**Pleurotus ostreatus PLEOSDRAFT_1065637 Glycoside hydrolase family 31 protein**

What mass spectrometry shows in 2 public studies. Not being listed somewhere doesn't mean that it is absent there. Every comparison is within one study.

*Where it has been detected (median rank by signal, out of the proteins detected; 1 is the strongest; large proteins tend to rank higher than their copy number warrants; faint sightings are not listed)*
- cultured cells; #1100 of 3500 (2 studies, 610 to 1500)

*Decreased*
- xylose only vs glucose only as carbon source, in Pleurotus ostreatus mycelium grown in submerged culture: 2.2x (n=2)
- 30% glucose/70% xylose vs glucose only as carbon source, in Pleurotus ostreatus mycelium grown in submerged culture: 1.7x (n=2)